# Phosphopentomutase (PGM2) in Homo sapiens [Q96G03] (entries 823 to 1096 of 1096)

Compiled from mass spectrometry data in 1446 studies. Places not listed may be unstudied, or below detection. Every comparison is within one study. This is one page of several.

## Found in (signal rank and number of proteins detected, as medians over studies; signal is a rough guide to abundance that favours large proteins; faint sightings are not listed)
- temporal cortex	rank 2400 of 4800 (2 studies, 2100 to 2700)
- alveolar type 2 epithelial cells	rank 1800 of 2600 (1 study)
- cytotrophoblast progenitor cells	rank 1900 of 2900 (1 study)
- SGBS preadipocytes	rank 1800 of 2600 (1 study)
- H1944 cells	rank 1900 of 2700 (1 study)
- occipital artery	rank 2300 of 4200 (1 study)
- IMR-32 cells	rank 2100 of 3200 (1 study)
- sperm	rank 2600 of 5000 (4 studies, 1200 to 5300)
- trophectoderm stem cells	rank 2000 of 3000 (1 study)
- temporal artery	rank 2400 of 4200 (1 study)
- interventricular septum	rank 2800 of 5400 (1 study)
- proximal tubular epithelial cells	rank 3100 of 6400 (1 study)
- temporal lobe	rank 2400 of 3800 (1 study)
- OV231 cells	rank 3400 of 7200 (1 study)
- NCI-H660 cells	rank 4100 of 9500 (1 study)
- induced hepatocytes	rank 3300 of 5900 (1 study)
- A549 cells (Homo sapiens with Human adenovirus C serotype 5)	rank 3200 of 5600 (1 study)
- PEO1 cells	rank 3400 of 6300 (1 study)
- A549-ACE2 cells (Homo sapiens with Severe acute respiratory syndrome-related coronavirus)	rank 3200 of 5700 (1 study)
- TIG-3 cells	rank 3700 of 6700 (1 study)

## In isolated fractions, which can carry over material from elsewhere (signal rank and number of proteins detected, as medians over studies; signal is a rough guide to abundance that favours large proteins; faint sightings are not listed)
- retina, lysis buffer extract	rank 140 of 4400 (1 study)
- nasal epithelial cells, mucus	rank 170 of 4000 (1 study)
- retina, RIPA buffer extract	rank 190 of 4600 (1 study)
- bronchial epithelial cells, mucus	rank 190 of 4000 (1 study)
- 3D bone model, culture medium	rank 160 of 2300 (1 study)
- neutrophils, cytosol	rank 140 of 1500 (1 study)
- LS1034 cells, culture medium	rank 270 of 5700 (1 study)
- blood, depleted of abundant proteins	rank 97 of 710 (1 study)
- placenta, culture medium	rank 84 of 490 (1 study)
- HPDE cells, culture medium	rank 190 of 2000 (1 study)
- fibroblasts, culture medium	rank 180 of 1700 (1 study)
- fibroblasts, cytosol (Homo sapiens with Murine respirovirus)	rank 360 of 5900 (1 study)
- fibroblasts, cytosol	rank 370 of 6100 (1 study)
- MDA-MB-468 cells, culture medium	rank 250 of 2400 (1 study)
- MDA-MB-231 cells, culture medium	rank 290 of 2700 (3 studies, 230 to 480)
- leukocyte- and platelet-rich fibrin, culture medium	rank 170 of 900 (1 study)
- Huh7 cells, cytoplasm	rank 440 of 5700 (1 study)
- RT4 cells, amyloid fraction	rank 220 of 1300 (1 study)
- MOLM-14 cells, extracellular vesicles	rank 320 of 2800 (1 study)
- bronchoalveolar lavage fluid, depleted of abundant proteins	rank 260 of 1700 (1 study)
- pancreatic ductal adenocarcinoma cells, secretome	rank 360 of 3100 (1 study)
- SUIT-2 cells, culture medium	rank 280 of 1900 (1 study)
- HBEC34-KT cells, culture medium	rank 470 of 5000 (1 study)
- RKO cells, culture medium	rank 320 of 2200 (1 study)
- DiFi cells, supermeres	rank 220 of 1100 (2 studies, 150 to 290)
- THP-1 macrophages, culture medium	rank 230 of 1100 (2 studies, 210 to 240)
- glioblastoma cells, culture medium	rank 330 of 2300 (2 studies, 260 to 400)
- LNCaP cells, extracellular vesicles	rank 430 of 3800 (1 study)
- K562 cells, NP-40-soluble fraction	rank 530 of 5400 (1 study)
- MDA-MB-231 cells, cytosol	rank 480 of 4200 (1 study)
- lung cancer cell lines, culture medium	rank 490 of 4100 (1 study)
- monocyte-derived macrophages, culture medium	rank 230 of 930 (1 study)
- HEK293 cells, cytosol	rank 450 of 3500 (1 study)
- colorectal cancer cell lines, culture medium	rank 500 of 4100 (1 study)
- Huh7 cells, culture medium	rank 300 of 1400 (1 study)
- HCT116 cells, cytoplasm	rank 430 of 3000 (2 studies, 310 to 560)
- hippocampus, RIPA buffer extract	rank 520 of 4200 (1 study)
- KM12L4a cells, culture medium	rank 430 of 2700 (1 study)
- pancreatic cancer cell lines, culture medium	rank 540 of 4100 (1 study)
- MDA-MB-231 cells, sheddome supernatant	rank 390 of 2100 (1 study)
- MHCC97L cells, culture medium	rank 280 of 1100 (1 study)
- HNSCC cell lines, culture medium	rank 480 of 3000 (1 study)
- PLB-985 cells, extracellular vesicles	rank 340 of 1500 (1 study)
- cancer-associated fibroblasts, culture medium	rank 560 of 4100 (1 study)
- HEK293 cells, culture medium	rank 390 of 1900 (2 studies, 280 to 500)
- SW480 cells, culture medium	rank 540 of 3700 (2 studies, 450 to 640)
- IMR-90 cells, soluble fraction	rank 770 of 7100 (1 study)
- hippocampus, lysis buffer extract	rank 610 of 4300 (1 study)
- HCT116 cells, culture medium	rank 460 of 2400 (2 studies, 400 to 520)
- PLB-985 cells, extracellular vesicles (Homo sapiens with Aspergillus fumigatus)	rank 370 of 1500 (1 study)
- MCF-7 cells, extracellular vesicles	rank 420 of 2000 (1 study)
- HUVEC, culture medium	rank 540 of 3100 (1 study)
- platelets, secretome	rank 420 of 1900 (1 study)
- saliva, extracellular vesicles	rank 330 of 1100 (1 study)
- HS-5 cells, culture medium	rank 440 of 1900 (1 study)
- HT-29 cells, culture medium	rank 470 of 2200 (1 study)
- iPSC-derived astrocytes, culture medium	rank 570 of 3100 (1 study)
- HEK293 cells, soluble fraction	rank 680 of 4300 (1 study)
- HT-1197 cells, amyloid fraction	rank 400 of 1500 (1 study)
- BxPC-3 cells, culture medium	rank 530 of 2600 (1 study)
- MEG-01 cells, secretome	rank 510 of 2300 (1 study)
- PC-3 cells, extracellular vesicles	rank 660 of 3600 (1 study)
- U937 cells, culture medium	rank 520 of 2100 (1 study)
- LoVo cells, culture medium	rank 520 of 2100 (1 study)
- THP-1 cells, culture medium	rank 510 of 2000 (1 study)
- MCF10A cells, extracellular vesicles	rank 530 of 2100 (1 study)
- engineered vascular tissue, soluble extract	rank 1100 of 8100 (1 study)
- lung, soluble fraction	rank 570 of 2300 (1 study)
- keratinocytes, culture medium	rank 490 of 1600 (1 study)
- HEK293F cells, cytoplasm	rank 920 of 5700 (1 study)
- HEK293F cells, cytosol	rank 660 of 2900 (1 study)
- COLO 205 cells, culture medium	rank 590 of 2200 (1 study)
- Jurkat cells, extracellular vesicles	rank 870 of 4600 (1 study)
- foreskin fibroblasts, cytoplasm	rank 1000 of 5900 (1 study)
- HT-29 cells, extracellular vesicles	rank 680 of 2300 (1 study)
- dental pulp stem cells, culture medium	rank 680 of 2300 (1 study)
- angular gyrus, sarkosyl-insoluble fraction	rank 910 of 4000 (1 study)
- engineered vascular tissue, ECM-enriched extract (guanidine)	rank 1300 of 7800 (1 study)
- PANC-1 cells, culture medium	rank 770 of 2800 (1 study)
- myotubes, culture medium	rank 720 of 2500 (1 study)
- AMO-1 cells, cell surface	rank 750 of 2600 (1 study)
- naive pluripotent stem cells, chromatin	rank 1100 of 5600 (1 study)
- T128 cells, cell surface	rank 810 of 2800 (1 study)
- BEAS-2B cells, cytoplasm	rank 1000 of 3800 (1 study)
- colorectal cancer organoids, culture medium	rank 1000 of 3700 (1 study)
- white matter, extracellular vesicles	rank 1000 of 3500 (1 study)
- ASC52telo cells, extracellular vesicles	rank 1100 of 3700 (1 study)
- HEK293T cells, microsomes	rank 1500 of 6400 (1 study)
- LAPC-4 cells, extracellular vesicles	rank 1500 of 5600 (1 study)

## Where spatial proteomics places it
- cytosol	U2OS cells, NCI-H2009 cells, Flp-In 293 cells, HEK293 cells, SGBS adipocytes, SGBS preadipocytes, iPSC-CMs, CFBE41o- cells, A549 cells

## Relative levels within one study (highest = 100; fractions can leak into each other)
- pleura cancer cell lines 100, thyroid cancer cells 60, haematopoietic and lymphoid cancer cell lines 47, large intestine cancer cell lines 44, down to bone cancer cell lines 19
- HCC1599 cells 100, MDA-MB-231 cells 77, MDA-MB-468 cells 72, HCC2157 cells 57, down to HCC1937 cells 43
- SQ20B cells 100, JSQ-3 cells 43, SCC61 cells 17
- Kupffer cells 100, liver sinusoidal endothelial cells 32, hepatocytes 26, hepatic stellate cells 13
- RKO cells 100, HT-29 cells 61, induced pluripotent stem cells 40
- embryoid bodies 100, foreskin fibroblasts 78, embryonic stem cells 47
- ECRF24 cells 100, Caki-1 cells 62, ACHN cells 42, Caki-2 cells 28, down to A-498 cells 26
- PL-21 cells 100, NB4 cells 92, MOLM-13 cells 90, SKM-1 cells 88, down to KG-1 cells 24
- A375 cells 100, SK-MEL-1 cells 94, SH-4 cells 65, RPMI-7951 cells 40, down to G-361 cells 23
- TMD5 cells 100, TALL-104 cells 96, Kasumi-9 cells 90, SUP-B15 cells 81, down to CCRF-SB cells 43
- TT cells 100, COR-L24 cells 97, SU.86.86 cells 90, KYSE-270 cells 46
- HUVEC 100, iPSC-derived endothelial cells 77, induced pluripotent stem cells 22
- Jurkat cells 100, CAL-33 cells 80, SK-N-AS cells 51, HEK293T cells 45
- stromal vascular fraction 100, white adipose tissue 62, adipocytes 22
- SNU-182 cells 100, Hep3B cells 83, PLC/PRF/5 cells 78, HLF cells 78, down to HuH-6 cells 46
- Jurkat cells 100, SK-MEL-2 cells 86, K562 cells 81, SK-MEL-147 cells 75, down to BLM cells 36
- Panc 10.05 cells 100, HPAC cells 82, SW1990 cells 68, PANC-1 cells 58, down to AsPC-1 cells 47
- HepG2 cells 100, GAMG cells 82, LNCaP cells 81, Jurkat cells 77, down to A549 cells 21
- SNU-182 cells 100, Hep3B cells 83, PLC/PRF/5 cells 78, HLF cells 78, down to Huh-6 cells 46
- ES-2 cells 100, IGROV1 cells 60, JHOC-5 cells 55, KURAMOCHI cells 50, down to CaOV3 cells 35
- red blood cells 100, reticulocytes 38, bone marrow reticulocytes 18
- fractions of neural stem cells: cytosol 100, whole 92, nucleus 19
- MCF10A cells 100, MDA-MB-231 cells 87, BT-549 cells 26
- fractions of HEK293T cells: whole 100, microsomes 73, REEP5-positive ER membrane vesicles 40
- fractions of HEK293T cells: whole 100, microsomes 67, SEC61b-positive ER membrane vesicles 36
- fractions of MDA-MB-231 cells: large extracellular vesicles 100, blebbisomes 66, motile vesicles 46, small extracellular vesicles 24

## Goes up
- human A1847 ovarian cancer cells | dBET6-resistant vs parental | 1.8× (n=4)
- human A1847 ovarian cancer cells | thalidomide-degrader-resistant vs parental | 1.7× (n=4)
- human A549 lung carcinoma cells (lysate) | actinomycin D + nutlin-3a vs untreated | 3.9× (n=3)
- large extracellular vesicles isolated from blood plasma of healthy adults | 7 days storage vs immediate processing, citrate tube | 8.9× (n=3)
- human Calu-3 cells | SARS-CoV-2 infection (24 h) vs mock | 1.6× (n=3)
- engineered cardiac microtissues from human embryonic stem cell-derived cardiomyocytes and fibroblasts | hESC-macrophage engraftment vs no macrophages, day 3 | 1.7× (n=7)
- human cerebral organoids derived from stem cells | day 43 vs day 0 of differentiation | 1.8× (n=4)
- human cerebral organoids derived from stem cells | day 70 vs day 0 of differentiation | 2× (n=4)
- human cerebral organoids derived from stem cells | day 120 vs day 0 of differentiation | 1.9× (n=4)
- embryoid bodies differentiated from human H9 embryonic stem cells vs human H9 embryonic stem cells | embryoid body differentiation vs undifferentiated stem cells | 1.3× (n=3)
- embryoid bodies differentiated from human HS980 embryonic stem cells vs human HS980 embryonic stem cells | embryoid body differentiation vs undifferentiated stem cells | 2.1× (n=3)
- patient-derived GNS166 glioma stem cells cultured as adherent neural stem cell cultures | 5 µM FRB44 vs untreated | 1.8× (n=4)
- patient-derived GNS166 glioma stem cells cultured as adherent neural stem cell cultures | 5 µM FRB56 vs untreated | 1.7× (n=4)
- human induced pluripotent stem cells undergoing hepatogenic differentiation | day 12 of HC3X differentiation vs day 0 undifferentiated | 2.7× (n=4)
- human induced pluripotent stem cells undergoing hepatogenic differentiation | day 20 of HC3X differentiation vs day 0 undifferentiated | 3.3× (n=4)
- human HT-1080 cells | PSTK knockout vs wild type | 1.7× (n=5)
- human HT-1080 cells | PSTK knockout vs wild type, both treated with BSO | 1.6× (n=5)
- human imBMEP-A immortalized bone marrow erythroid progenitor cells | day 7 vs day 0 of differentiation | 1.7× (n=8)
- induced hepatocytes differentiated from human iPSCs in culture vs human induced pluripotent stem cells | induced hepatocytes vs iPSCs, both control | 1.6× (n=5)
- human iPSC-derived endothelial cells vs human induced pluripotent stem cells | iPSC-derived endothelial cells (day 21) vs undifferentiated iPSCs | 3.5× (n=3)
- human induced pluripotent stem cells differentiated into keratinocytes in culture | day 17 of differentiation vs day 0 | 3.9× (n=5)
- human jejunal enteroids derived from adult stem cells | apical-out suspension culture vs Matrigel culture, both in differentiation medium for 6 days | 1.7× (n=4)
- human K029A melanoma cells | chronic BRAF-inhibitor resistant vs parental, both DMSO-treated | 2.6× (n=3)
- lysosomes isolated by Lyso-IP from human K562 CRISPRi cells (total lysosomal extract) | ATP6V1E1 knockdown vs non-targeting control | 1.4× (n=3)
- human K562 chronic myeloid leukemia cells and their imatinib-resistant derivative ImR | imatinib-resistant ImR vs parental K562, both drug-free | 1.3× (n=4)
- human LNCaP cells grown in charcoal-stripped serum medium | 10 nM R1881 vs ethanol vehicle | 1.9× (n=3)
- serum-free culture medium of human MDA-MB-231 breast cancer cells | palbociclib (7 days) vs DMSO | 1.5× (n=3)
- human MDA-MB-231 breast cancer cells | Melbourne Medium vs conventional DMEM, both in 2D culture | 1.5× (n=4)
- extracellular vesicles secreted by human MOLM-14 acute myeloid leukemia cells | 100 nM crenolanib vs DMSO control | 1.4× (n=3)
- extracellular vesicles secreted by human MOLM-14 acute myeloid leukemia cells | 10 nM crenolanib plus 50 nM HPI-1 vs DMSO control | 1.3× (n=3)
- formalin-fixed paraffin-embedded pancreas tissue from people | acinar cell carcinoma vs normal | 1.5× (n=9)
- formalin-fixed paraffin-embedded pancreas tissue from people | pancreatoblastoma vs normal | 1.7× (n=9)
- pancreatic cells differentiated in vitro from human embryonic stem cell line HUES8 | day 59 duct-like organoids vs day 13 pancreatic progenitors | 1.4× (n=3)
- human PaTu-8902 pancreatic cancer cells | 5 uM brequinar (7 days) vs DMSO | 2× (n=3)
- human PC-3 prostate cancer cells | long-term zinc treatment vs untreated | 1.7× (n=3)
- human erythrocytes isolated from peripheral blood vs human circulating reticulocytes isolated from peripheral blood | erythrocytes vs circulating reticulocytes | 2.4× (n=4)
- human SH-SY5Y neuroblastoma cells | differentiation for 10 days vs undifferentiated, wild type | 1.6× (n=3)
- human pluripotent stem cells differentiating into cerebral organoids | 8 days vs 0 min of differentiation | 1.5× (n=4)
- postoperative abdominal drain fluid from patients after pancreatic surgery | postoperative leakage vs no leakage, day 3 after surgery | 1.7× (n=14)
- laser-microdissected grey matter of temporal cortex from human post-mortem brain | semantic dementia vs non-demented controls | 1.9× (n=22)
- post-mortem middle temporal lobe grey matter from human donors | early-onset Alzheimer's disease vs age-matched cognitively unimpaired younger controls | 1.8× (n=11)
- culture supernatant of human THP-1 cells | TNF plus cycloheximide (24 h) vs before treatment | 1.9× (n=4)
- PMA-differentiated human THP-1 macrophages vs human THP-1 cells | PMA-differentiated M0 macrophages vs undifferentiated THP-1 monocytes | 1.6× (n=3)
- urine of people in living kidney transplantation | recipients 4 weeks after transplantation vs donors before transplantation | 3.7× (n=23)
- tissue-engineered human veins | reconditioning with whole blood vs decellularized | 1.8× (n=15)
- human WaGa Merkel cell carcinoma cells | TA shRNA knockdown vs no knockdown, both with doxycycline for 9 days | 1.7× (n=3)
- laser-microdissected formalin-fixed post-mortem human brain tissue | MS chronic inactive lesion vs control white matter | 5.9× (n=3)
- laser-microdissected formalin-fixed post-mortem human brain tissue | MS chronic inactive lesion vs MS periplaque white matter | 5.1× (n=3)

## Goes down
- human 22Rv1 prostate cancer cells vs human RWPE-1 benign prostate epithelial cells | 22Rv1 prostate cancer cells vs benign RWPE-1 cells, both in MEM | 2.5× (n=3)
- adrenal gland tissue from children | adrenocortical tumour vs normal adrenal tissue | 1.5× (n=32)
- extracellular vesicles isolated from human amniotic fluid | term vs second trimester gestation | 2.1× (n=6)
- primary human brain astrocytes cultured from healthy cortical tissue | SARS-CoV-2 infection vs mock | 1.4× (n=3)
- primary human brain astrocytes cultured from healthy cortical tissue | HIV-1 and SARS-CoV-2 co-infection vs mock | 1.4× (n=3)
- primary B cells isolated from human peripheral blood and cultured | EBV infection (2 days) vs uninfected | 1.7× (n=3)
- primary B cells isolated from human peripheral blood and cultured | EBV infection (4 days) vs uninfected | 3.9× (n=3)
- primary B cells isolated from human peripheral blood and cultured | EBV infection (7 days) vs uninfected | 4.4× (n=3)
- primary B cells isolated from human peripheral blood and cultured | EBV infection (14 days) vs uninfected | 4.8× (n=3)
- primary B cells isolated from human peripheral blood and cultured | EBV infection (28 days) vs uninfected | 5× (n=3)
- sorted CD14++CD16- classical blood monocytes of adults | ARDS vs healthy control | 2.1× (n=4)
- human bone marrow reticulocytes vs human circulating reticulocytes isolated from peripheral blood | bone marrow (immature) reticulocytes vs circulating reticulocytes | 2.2× (n=4)
- human BT-549 breast cancer cells vs human MCF-10A breast epithelial cells | BT-549 triple-negative breast cancer cells vs non-tumorigenic MCF-10A cells | 3.6× (n=9)
- human CHLA-25 Ewing sarcoma cells with doxycycline-inducible EWSR1-ERG shRNA | doxycycline-induced EWSR1-ERG knockdown vs untreated | 1.9× (n=3)
- human CHLA-266 atypical teratoid/rhabdoid tumor cells | KIF3A knockdown vs control siRNA | 1.7× (n=4)
- primary chronic lymphocytic leukemia B cells from peripheral blood of patients, cultured ex vivo | 96 h after BCR stimulation vs before stimulation | 1.9× (n=6)
- 10-week cortical organoids differentiated from human induced pluripotent stem cells vs human induced pluripotent stem cells (UCLiOO017-A-1 line) | cortical organoids (IDMA medium) vs undifferentiated iPSCs | 1.7× (n=3)
- 10-week cortical organoids differentiated from human induced pluripotent stem cells vs human induced pluripotent stem cells (UCLiOO017-A-1 line) | cortical organoids (BrainPhys medium) vs undifferentiated iPSCs | 3.1× (n=3)
- primary normal human epidermal keratinocytes (NHEK) expanded in culture | UVA irradiation (7 days) vs unirradiated | quantified only in control 7 d (n=3)
- human HAP1 cells | NAA38 knockout vs wild type | 4.8× (n=4)
- human HEK293 cells | MRPS27 knockout vs wild type | 1.5× (n=4)
- human HEK293T cells | cPDS vs untreated | 1.7× (n=5)
- human HFFF-TERT fibroblasts | MG132 (from 2 h after infection) vs no MG132, in vaccinia virus infection at 12 h | 1.5× (n=3)
- human HT-29 colorectal adenocarcinoma cells | 50 µM mitragynine (24 h) vs DMSO vehicle | 1.9× (n=5)
- human hiPSC-derived Ngn2-induced neurons vs human hiPSCs | Ngn2-induced neurons (18 days) vs hiPSCs | 1.5× (n=2)
- human iPSC-derived NGN2-induced glial-free excitatory neurons (igNeurons) differentiated from iPSCs | day 40 neurons vs undifferentiated iPSCs | 2× (n=3)
- human iPSC-derived cells carrying doxycycline-inducible NGN2, cultured feeder-free | day 14 of neuronal induction vs undifferentiated iPSCs | 2.2× (n=3)
- human induced pluripotent stem cells 201B7 vs human dermal fibroblasts HDF1388 in culture | iPSC 201B7 vs parental dermal fibroblasts | 2.1× (n=3)
- human induced pluripotent stem cells differentiated into keratinocytes in culture | passage 0 vs day 17 of differentiation | 2.4× (n=5)
- human KOLF2.1J iPSCs differentiated into neurons in culture | day 7 of neuronal differentiation vs undifferentiated iPSCs | 1.5× (n=5)
- human KOLF2.1J iPSCs differentiated into neurons in culture | day 21 of neuronal differentiation vs undifferentiated iPSCs | 2× (n=5)
- human KOLF2.1J iPSCs differentiated into neurons in culture | day 28 of neuronal differentiation vs undifferentiated iPSCs | 2.7× (n=5)
- human NGN3-inducible iPSC-derived neurons (NGN3m line) differentiated in culture | day 5 vs day 0 of doxycycline-induced NGN3 differentiation | 3.3× (n=3)
- human NGN3-inducible iPSC-derived neurons (NGN3m line) differentiated in culture | day 5 vs day 3 of doxycycline-induced NGN3 differentiation | 2.3× (n=3)
- human Ff-I01 iPSCs differentiated into hepatocyte-like cells in 2D culture | day 7 of differentiation vs day 0 iPSCs | 2.6× (n=3)
- human Ff-I01 iPSCs differentiated into hepatocyte-like cells in 2D culture | day 9 of differentiation vs day 0 iPSCs | 1.9× (n=3)
- human Ff-I01 iPSCs differentiated into hepatocyte-like cells in 2D culture | day 11 of differentiation vs day 0 iPSCs | 2× (n=3)
- human Ff-I01 iPSCs differentiated into hepatocyte-like cells in 2D culture | day 13 of differentiation vs day 0 iPSCs | 1.8× (n=3)
- human Ff-I01 iPSCs differentiated into hepatocyte-like cells in 2D culture | day 17 of differentiation vs day 0 iPSCs | 1.7× (n=2)
- human LUHMES cells differentiated towards neurons in culture | day 15 of differentiation vs day 0, wild type | 1.5× (n=3)
- monocyte-derived myeloid cells from healthy human blood donors vs monocytes from healthy human blood donors | M1 macrophages vs monocytes | 1.9× (n=3)
- primary human myotubes differentiated in culture from skeletal muscle myoblasts in serum-free medium | IGF1 supplementation vs none, day 5 of differentiation | 1.6× (n=4)
- primary human myotubes differentiated in culture from skeletal muscle myoblasts in serum-free medium | day 10 vs day 1 of differentiation, with IGF1 | 1.8× (n=4)
- human PC3 prostate cancer cells vs human RWPE-1 benign prostate epithelial cells | PC3 prostate cancer cells vs benign RWPE-1 cells, both in MEM | 1.9× (n=3)
- human ReNcell neural stem cells differentiated into neurons | day 18 vs day 0 of neuronal induction, 3D culture | 1.5× (n=2)
- human WERI-RB1 retinoblastoma cells | etoposide-resistant WERI-ETOR vs parental WERI-RB1 | 1.8× (n=5)

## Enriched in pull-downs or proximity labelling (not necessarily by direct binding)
- streptavidin pull-downs of probe-labeled proteins from HEK293 cell lysate | 10 µM P4:30 probe vs DMSO without probe | 2.6× (n=4, technical repeats)
- streptavidin pull-downs of probe-labelled HEK293 cell lysate | alkyne probe ABP816 pull-down vs DMSO | quantified only in Probe ABP816 (n=3)
- streptavidin pull-downs of probe-labelled HEK293 cell lysate | alkyne probe ABP865 pull-down vs DMSO | quantified only in Probe ABP865 (n=3)
- streptavidin pull-downs from patient-derived glioblastoma culture U3047MG | endocytosed biotinylated capture vs control capture, hypoxia | quantified only in Endocytosed hypoxia (n=3)

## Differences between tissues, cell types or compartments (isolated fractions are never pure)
- Homo sapiens | embryonal carcinoma cells vs foreskin fibroblasts | 2.1× higher (n=3)
- Homo sapiens A549 cells | late vs early endosomes, infected without amphotericin B | 1.6× higher (n=3)
- Homo sapiens | primary adipocytes vs stromal vascular fraction | 4.7× lower (n=7)
- extracellular vesicles isolated by density gradient from postmortem brain tissue of individuals with Alzheimer's disease | density fraction 4 (endo-lysosomal-enriched EVs) vs fraction 1 (plasma membrane-enriched EVs) | 2.5× lower (n=8)
- extracellular vesicles isolated by density gradient from postmortem brain tissue of individuals with Alzheimer's disease | density fraction 7 (mitochondria-enriched EVs) vs fraction 4 (endo-lysosomal-enriched EVs) | 2× lower (n=8)
- extracellular vesicles isolated by density gradient from postmortem brain tissue of individuals with Alzheimer's disease | density fraction 8 vs fraction 1 | 5.7× lower (n=5)
- washed milk fat globules from human breast milk | milk fat globule membrane fraction vs intact milk fat globules | 3.6× lower (n=12)
- archival FFPE triple-negative breast cancer tissue, laser-microdissected cellular neighborhoods | immune-enriched vs tumor-enriched cellular neighborhood | 1.8× higher (n=4)
- Homo sapiens CD4+ T cells | nucleus vs cytosol, resting cells | 4.6× lower (n=3)
- Homo sapiens CD4+ T cells | membrane/organelle fraction vs cytosol, resting cells | 3.1× lower (n=3)
- Homo sapiens cultured cells | nucleus vs cytoplasm in mock-infected cells | 18× lower (n=4)
- conditioned medium of human DiFi colorectal cancer cells | exomeres vs extracellular vesicle pellet, 2D culture | quantified only in Exomere 2D (n=3)
- conditioned medium of human DiFi colorectal cancer cells | supermeres vs extracellular vesicle pellet, 2D culture | quantified only in Supermere 2D (n=3)
- conditioned medium of human DiFi colorectal cancer cells | supermeres vs extracellular vesicle pellet, 3D culture | 7.8× higher (n=3)
- Homo sapiens | fibroblasts vs iPSCs | 1.5× higher (n=3)
- Homo sapiens | foreskin fibroblasts vs H9 embryonic stem cells | 1.5× higher (n=3)
- Homo sapiens | foreskin fibroblasts vs HS980 embryonic stem cells | 1.6× higher (n=3)
- Homo sapiens | HCT116 vs HCT15 cells, both with BSA vehicle | 1.5× lower (n=6)
- Homo sapiens HEK293F cells | nuclear fraction vs cytoplasmic fraction | 6.9× lower (n=4)
- human HEK293T cells expressing cleavable epitope-tagged REEP5 | microsomes vs cell lysate | 1.4× lower (n=3)
- human HEK293T cells expressing cleavable epitope-tagged SEC61b | microsomes vs cell lysate | 1.5× lower (n=3)
- Homo sapiens | HT-29 cells vs iPSCs | 1.5× higher (n=3)
- Homo sapiens | Huh-7 Lunet hepatoma cells vs HEK293 cells | 1.7× lower (n=4)
- Homo sapiens | HUVECs vs iPSCs | 4.5× higher (n=3)
- Homo sapiens | hiPS cells vs HEK293 cells, both carrying inducible KRAB-dCas9 | 2.1× lower (n=3)
- extracellular vesicles from human MDA-MB-231 breast cancer cells | MoVes vs small EVs | 2× higher (n=3)
- human neural stem cells | nucleus vs whole cell input | 3.8× lower (n=4)
- human neural stem cells | nucleus vs cytosol | 4.7× lower (n=4)
- Homo sapiens | hSYN1::dTomato+ neurons vs SOX2::EGFP+ progenitors at day 60 | 1.4× lower (n=3)
- Homo sapiens | RKO cells vs iPSCs | 2.5× higher (n=3)

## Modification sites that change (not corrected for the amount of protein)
- K491 acetylation (Q96G03): human HAP1 cells | HDAC3 knockout with catalytically inactive HDAC3 vs wild type | 2× lower (n=3)
- K512 acetylation (Q96G03): human HAP1 cells | HDAC3 knockout with catalytically inactive HDAC3 vs wild type | 1.6× lower (n=3)
- K585 acetylation (Q96G03): human HAP1 cells | HDAC3 knockout with catalytically inactive HDAC3 vs wild type | 1.6× lower (n=3)
- K91 acetylation (Q96G03): human HAP1 cells | HDAC3 knockout with catalytically inactive HDAC3 vs wild type | 1.8× lower (n=3)
- K97 acetylation (Q96G03): human HAP1 cells | HDAC3 knockout with catalytically inactive HDAC3 vs wild type | 1.6× lower (n=3)
- S165 phosphorylation (Q96G03): human BE(2)-C MYCN-amplified neuroblastoma cells | MitoQ vs untreated | quantified only in MitoQ (n=3)
- S165 phosphorylation (Q96G03): human MCF-7 breast cancer cells | FGF4 (1 h) vs untreated | 2.5× lower (n=3)
- S165 phosphorylation (Q96G03): human OVCAR5 ovarian cancer cells | cisplatin for 24 h vs untreated, V5 control cells | 2.1× lower (n=4)
- S165 phosphorylation (Q96G03): human OVCAR5 ovarian cancer cells | cisplatin for 24 h vs untreated, V5-CT45 cells | 4.8× lower (n=4)
- T59 phosphorylation (Q96G03): human HepG2 cells | 10% serum (10 min) vs untreated | 5.7× lower (n=4)